## sptan1 (Spectrin alpha chain, non-erythrocytic 1), Danio rerio [A0A8M9PQF2]

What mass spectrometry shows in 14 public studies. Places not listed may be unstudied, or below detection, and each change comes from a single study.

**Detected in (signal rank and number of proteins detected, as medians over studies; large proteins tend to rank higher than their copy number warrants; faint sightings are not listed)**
- larva [no. 34 of 6000 (1 study)]
- sperm [no. 96 of 4700 (1 study)]
- eye [no. 60 of 1700 (2 studies, 49 to 70)]
- testis [no. 58 of 1100 (1 study)]
- tectum and habenula [no. 130 of 720 (1 study)]
- telencephalon [no. 130 of 700 (1 study)]
- embryo [no. 200 of 1000 (2 studies, 180 to 210)]
- liver [no. 170 of 700 (1 study)]
- gut [no. 150 of 480 (1 study)]
- medulla oblongata [no. 180 of 580 (1 study)]
- heart atrium [no. 220 of 830 (1 study)]
- gastrointestinal tract [no. 350 of 1700 (1 study)]

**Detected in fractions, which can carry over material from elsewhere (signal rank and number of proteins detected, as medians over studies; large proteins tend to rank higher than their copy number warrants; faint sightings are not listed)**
- retina photoreceptors, outer segments [no. 14 of 1000 (1 study)]
- skeletal muscle, mitochondria [no. 23 of 1100 (1 study)]
- lens, nucleus [no. 71 of 1500 (1 study)]
- lens, cortex [no. 84 of 1600 (1 study)]
- brain, myelin [no. 120 of 480 (1 study)]

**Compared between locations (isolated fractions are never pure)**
- lens nucleus vs lens cortex, in lens of adult wild-type AB zebrafish: 1.8x higher (n=3)